== YTM1 (Note:Similar to YTM1 Ribosome biogenesis protein YTM1 (Yarrowia lipolytica (strain CLIB 122 / E 150))), Yarrowia lipolytica ==

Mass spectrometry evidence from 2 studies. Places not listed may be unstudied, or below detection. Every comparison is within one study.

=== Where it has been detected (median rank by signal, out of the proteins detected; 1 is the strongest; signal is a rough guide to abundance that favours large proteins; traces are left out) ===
• cultured cells [rank 1600 of 4300 (2 studies, 1500 to 1700)]

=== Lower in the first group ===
• Yarrowia lipolytica W29 cells in a time-course culture; 29 h vs 8 h: 1.9x (n=2)
• Yarrowia lipolytica W29 cells in a time-course culture; 50 h vs 8 h: 1.8x (n=3)